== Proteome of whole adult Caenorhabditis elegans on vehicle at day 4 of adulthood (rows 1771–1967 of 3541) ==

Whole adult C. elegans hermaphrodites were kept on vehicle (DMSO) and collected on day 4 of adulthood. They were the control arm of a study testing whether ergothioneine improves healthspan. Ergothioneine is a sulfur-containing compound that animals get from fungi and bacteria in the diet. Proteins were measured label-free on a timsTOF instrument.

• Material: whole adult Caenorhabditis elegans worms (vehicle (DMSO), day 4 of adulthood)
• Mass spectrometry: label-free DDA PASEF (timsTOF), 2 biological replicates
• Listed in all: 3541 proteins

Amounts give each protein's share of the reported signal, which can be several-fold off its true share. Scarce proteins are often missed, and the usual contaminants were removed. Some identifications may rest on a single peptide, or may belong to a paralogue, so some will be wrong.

Heat shock factor-binding protein 1 (hsb-1): 50 ppm; Soluble NSF attachment protein 29 (snap-29): 50 ppm; DUF659 domain-containing protein (CELE_Y14H12B.1): 50 ppm; GCS light chain (gclm-1): 50 ppm; C-type lectin domain-containing protein 87 (clec-87): 50 ppm; Phosphatidylinositol transfer protein N-terminal domain-containing protein (CELE_Y54F10AR.1): 50 ppm; EF-hand domain-containing protein (pbo-1): 50 ppm; DUF4440 domain-containing protein (CELE_R02C2.7): 50 ppm; GEX Interacting protein (gei-15): 50 ppm; Acyl-CoA-binding protein homolog 3 (acbp-3): 50 ppm; N-acyl-aliphatic-L-amino acid amidohydrolase (C10C5.3): 50 ppm; Protein SEC13 homolog (npp-20): 50 ppm; Kinetochore-associated protein rod-1 (rod-1): 50 ppm; Probable ubiquitin-conjugating enzyme E2 7 (ubc-7): 50 ppm; Nitrilase and fragile histidine triad fusion protein NitFhit (nft-1): 50 ppm; Protein patched homolog 1 (ptc-1): 50 ppm; Protein-tyrosine-phosphatase (ptpn-22): 50 ppm; DUF3456 domain-containing protein (CELE_F01F1.15): 50 ppm; Importin N-terminal domain-containing protein (imb-1): 49 ppm; Transthyretin-like family protein (ttr-14): 49 ppm; Gamma-glutamyltranspeptidase 1 (C53D5.5): 49 ppm; FYVE-type domain-containing protein (eea-1): 49 ppm; Probable NADH dehydrogenase [ubiquinone] iron-sulfur protein 2, mitochondrial (gas-1): 49 ppm; CHK kinase-like domain-containing protein (CELE_F49C12.7): 49 ppm; DeHydrogenases, Short chain (dhs-13): 49 ppm; Serpin domain-containing protein (srp-2): 49 ppm.
C-type lectin domain-containing protein (clec-47): 49 ppm; PHB domain-containing protein (CELE_T01C8.2): 49 ppm; START domain-containing protein (C29F5.1): 49 ppm; Replication factor C subunit 3 (rfc-3): 49 ppm; DeHydrogenases, Short chain (dhs-19): 49 ppm; Amidophosphoribosyltransferase (ppat-1): 49 ppm; Mitochondrial import inner membrane translocase subunit Tim10 (tin-10): 49 ppm; Uridine diphosphate glucose pyrophosphatase NUDT14 (C50F4.16): 49 ppm; Atypical kinase coq-8, mitochondrial (coq-8): 49 ppm; MSP domain-containing protein (msp-58): 48 ppm; Histidine ammonia-lyase (haly-1): 48 ppm; Protein argonaute-1 (alg-1): 48 ppm; HEAT repeat-containing protein 1 homolog (toe-1): 48 ppm; Signal transducing adapter molecule 1 (stam-1): 48 ppm; CMP/dCMP-type deaminase domain-containing protein (CELE_Y48A6B.7): 48 ppm; Complex I-49kD (nduf-2.2): 48 ppm; Troponin T, skeletal muscle (tnt-4): 48 ppm; Thioredoxin domain-containing protein 9 (txdc-9): 48 ppm; Peptidase M3A/M3B catalytic domain-containing protein (eelo-2): 48 ppm; Protein zwilch homolog (zwl-1): 48 ppm; Glutamate-rich WD repeat-containing protein 1 (grwd-1): 48 ppm; Nuclear pore complex protein Nup98-Nup96 (npp-10): 48 ppm; RRM domain-containing protein (hrpf-1): 48 ppm; DUF148 domain-containing protein (CELE_T04G9.7): 48 ppm; EGF-like domain-containing protein (kola-2): 48 ppm; DEAD-box ATP-dependent RNA helicase rde-12 (rde-12): 48 ppm.
xanthine dehydrogenase (xdh-1): 48 ppm; GRounDhog (Hedgehog-like family) (grd-14): 47 ppm; Kinesin-like protein (klp-7): 47 ppm; Guanine nucleotide exchange factor MSS4 (mdt-9): 47 ppm; Serine or cysteine protease inhibitor (srp-6): 47 ppm; CN hydrolase domain-containing protein (nit-1): 47 ppm; Putative peroxisomal biogenesis factor 19 (prx-19): 47 ppm; Ku domain-containing protein (cku-70): 47 ppm; SAM50-like protein gop-3 (gop-3): 47 ppm; Glycogen debranching enzyme (agl-1): 47 ppm; CYtochrome P450 family (cyp-31a2): 47 ppm; DNA polymerase V (CELE_K04C2.2): 47 ppm; NadR/Ttd14 AAA domain-containing protein (unc-132): 47 ppm; Serine/threonine-protein kinase par-1 (par-1): 47 ppm; Histone acetyltransferase type B catalytic subunit (hat-1): 47 ppm; Sex determination and dosage compensation protein sdc-2 (sdc-2): 46 ppm; Mitochondrial import inner membrane translocase subunit Tim21 (CELE_F56B3.11): 46 ppm; Cytidine deaminase (cdd-1): 46 ppm; WW domain-containing protein (tcer-1): 46 ppm; Histone H1.5 (hil-5): 46 ppm; Ig-like domain-containing protein (wrk-1): 46 ppm; Reticulon-4-interacting protein 1, mitochondrial (rad-8): 46 ppm; Acetylcholine regulator unc-18 (unc-18): 46 ppm; Calpain catalytic domain-containing protein (clp-7): 46 ppm; Retinoblastoma-like protein homolog lin-35 (lin-35): 46 ppm; Probable actin-related protein 2/3 complex subunit 2 (arx-4): 46 ppm.
Sex muscle abnormal protein 5 (sem-5): 46 ppm; Phage tail protein (CELE_ZK1127.13): 46 ppm; CCCH-type zinc finger protein oma-1 (oma-1): 46 ppm; Alpha-1,3/1,6-mannosyltransferase ALG2 (algn-2): 46 ppm; DNA-directed RNA polymerases I, II, and III subunit RPABC1 (rpb-5): 46 ppm; Sorbitol dehydrogenase (CELE_R04B5.5): 46 ppm; YKT6 (Yeast v-SNARE) homolog (ykt-6): 46 ppm; ethanolamine-phosphate cytidylyltransferase (pcyt-2.1): 46 ppm; Probable NADH dehydrogenase [ubiquinone] 1 beta subcomplex subunit 2, mitochondrial (ndub-2): 46 ppm; Protein hsr-9 (hsr-9): 46 ppm; DNA mismatch repair protein (msh-6): 46 ppm; NUCleoBindin homolog (nucb-1): 45 ppm; Very long-chain fatty acid transport protein (acs-22): 45 ppm; Probable galaptin lec-8 (lec-8): 45 ppm; BPTI/Kunitz inhibitor domain-containing protein (CELE_K11D12.13): 45 ppm; NAD(P)-binding domain-containing protein (rml-5): 45 ppm; Papain family cysteine protease (CELE_R09F10.1): 45 ppm; Cytochrome c oxidase polypeptide VIIc (cox-7c): 45 ppm; Casc1_N domain-containing protein (CELE_M01G5.1): 45 ppm; Probable U6 snRNA-associated Sm-like protein LSm4 (lsm-4): 45 ppm; Small-subunit processome Utp12 domain-containing protein (CELE_T10B5.3): 45 ppm; Tyrosine--tRNA ligase (yars-2): 45 ppm; Ribosomal RNA small subunit methyltransferase nep-1 (emg-1): 45 ppm; WD repeat-containing protein 55 (3E324): 45 ppm; Tropomyosin isoforms c/e (lev-11): 45 ppm; YitH/HolE acetyltransferase (GNAT) domain-containing protein (CELE_ZK228.3): 45 ppm.
Cyclin-dependent kinase 1 (cdk-1): 45 ppm; N-terminal acetyltransferase B complex subunit NAA25 homolog (cra-1): 45 ppm; Glycolipid transfer protein domain-containing protein (CELE_Y82E9BR.14): 44 ppm; Frataxin, mitochondrial (frh-1): 44 ppm; DFDF domain-containing protein (edc-3): 44 ppm; Signal recognition particle 14 kDa protein (CELE_F25G6.9): 44 ppm; Geranylgeranyl transferase type-2 subunit alpha (CELE_M57.2): 44 ppm; U4/U6 small nuclear ribonucleoprotein Prp3 (prp-3): 44 ppm; Chromatin-remodeling complex ATPase chain isw-1 (isw-1): 44 ppm; Small ribosomal subunit protein uS10 domain-containing protein (mrpl-48): 44 ppm; WD_REPEATS_REGION domain-containing protein (CELE_F49D11.10): 44 ppm; Copine family protein 1 (cpna-1): 44 ppm; RWD domain-containing protein (CELE_T26E3.4): 44 ppm; Carbohydrate kinase PfkB domain-containing protein (CELE_T24C12.3): 44 ppm; Alpha-(1,3)-fucosyltransferase fut-3 (fut-3): 44 ppm; Uncharacterized protein (CELE_W05B5.1): 44 ppm; Zinc finger CCCH domain-containing protein 15 homolog (F27D4.4): 44 ppm; Mitochondrial 2-oxoglutarate/malate carrier protein (misc-1): 44 ppm; Probable prefoldin subunit 4 (pfd-4): 43 ppm; Transport and Golgi organization protein 1 homolog (CELE_T22C1.6): 43 ppm; Multidrug resistance protein mrp-7 (mrp-7): 43 ppm; InTestinal NeureXin-like (itx-1): 43 ppm; DNA polymerase delta catalytic subunit (F10C2.4): 43 ppm; DUF19 domain-containing protein (nspg-6): 43 ppm; 5'-AMP-activated protein kinase catalytic subunit alpha-1 (aak-1): 43 ppm; Uncharacterized protein B0416.5 (B0416.5): 43 ppm.
Galectin (lec-12): 43 ppm; RRM domain-containing protein (pabp-2): 43 ppm; Integrin beta pat-3 (pat-3): 43 ppm; FACT complex subunit spt-16 (spt-16): 43 ppm; Pyridoxal phosphate homeostasis protein (F09E5.8): 43 ppm; Rab5-interacting protein (CELE_F44E7.9): 43 ppm; Uncharacterized protein ZK632.12 (ZK632.12): 43 ppm; phenylalanine--tRNA ligase (fars-2): 43 ppm; Suppressor of presenilin-2 (spr-2): 43 ppm; Matrin-type domain-containing protein (prp-9): 43 ppm; Large subunit GTPase 1 homolog (C53H9.2): 43 ppm; RIIa domain-containing protein (CELE_F39H12.3): 43 ppm; Chromosome segregation and cytokinesis defective protein 1 (csc-1): 43 ppm; LIM zinc-binding domain-containing protein (tag-273): 43 ppm; Phosphatidylinositol-3-phosphatase SAC1 (sacm-1l): 43 ppm; Transthyretin-like family protein (ttr-7): 43 ppm; Enolase-phosphatase E1 (F58H1.3): 43 ppm; Neuferricin homolog (tag-131): 43 ppm; Beta carbonic anhydrase 1 (bca-1): 43 ppm; Protein kinase C (pkc-2): 43 ppm; Acetoacetyl-CoA synthetase (sur-5): 43 ppm; PITH domain-containing protein ZK353.9 (ZK353.9): 42 ppm; Putative 1-acyl-sn-glycerol-3-phosphate acyltransferase acl-2 (acl-2): 42 ppm; Multidrug resistance-associated protein 5 (mrp-5): 42 ppm; Catalase-2 (ctl-1): 42 ppm; S5 DRBM domain-containing protein (sel-1): 42 ppm.
Ras-related protein rab-39 (rab-39): 42 ppm; Tetratricopeptide repeat protein 36 (ttc-36): 42 ppm; RNA helicase (C24H12.4): 42 ppm; Spondin-1 (spon-1): 42 ppm; thioredoxin-disulfide reductase (NADPH) (trxr-1): 42 ppm; Acyltransferase 3 domain-containing protein (CELE_ZK899.2): 42 ppm; Vacuolar protein sorting-associated protein 29 (vps-29): 42 ppm; LiPid Depleted (lpd-9): 42 ppm; Small ribosomal subunit protein uS7m (mrps-7): 42 ppm; WD_REPEATS_REGION domain-containing protein (CELE_K05C4.5): 42 ppm; K Homology domain-containing protein (fubl-1): 42 ppm; Peptidyl-prolyl cis-trans isomerase (pinn-4): 42 ppm; PH domain-containing protein (tbc-2): 42 ppm; J domain-containing protein (dnj-30): 42 ppm; PI31_Prot_N domain-containing protein (CELE_F09E5.7): 42 ppm; NADP-dependent oxidoreductase domain-containing protein (C35D10.6): 42 ppm; CRAL-TRIO domain-containing protein (cgr-1): 42 ppm; Peptidyl-prolyl cis-trans isomerase (pinn-1): 42 ppm; LDL receptor repeat-containing protein egg-2 (egg-2): 41 ppm; Orotate phosphoribosyltransferase (R12E2.11): 41 ppm; PABS domain-containing protein (spds-1): 41 ppm; K+/Cl-Cotransporter (kcc-1): 41 ppm; Cytochrome c oxidase assembly factor 5 (coa-5): 41 ppm; Probable glutathione S-transferase 6 (gst-6): 41 ppm; RAP domain-containing protein (fask-1): 41 ppm; T20D4.11-like domain-containing protein (CELE_ZK105.1): 41 ppm.
Small ribosomal subunit protein uS9m (mrps-9): 41 ppm; Ribonuclease T2 protein rnst-2 (rnst-2): 41 ppm; Zinc finger protein lin-13 (lin-13): 41 ppm; Ribosome biogenesis protein BOP1 homolog (Y48B6A.1): 41 ppm; Tyrosine-protein kinase sid-3 (sid-3): 41 ppm; Ribonucleoside-diphosphate reductase small chain (rnr-2): 41 ppm; Ig-like domain-containing protein (CELE_F21C10.7): 41 ppm; ZM domain-containing protein (hpo-34): 41 ppm; Suppressor/enhancer of lin-12 protein 9 (sel-9): 41 ppm; NADP-dependent oxidoreductase domain-containing protein (C01G5.5): 41 ppm; Zyxin (zyx-1): 41 ppm; GTP cyclohydrolase 1 (cat-4): 41 ppm; Small ribosomal subunit protein uS5m (mrps-5): 40 ppm; Catechol O-methyltransferase domain-containing protein 1 (comt-3): 40 ppm; Pre-rRNA-processing protein pro-1 (pro-1): 40 ppm.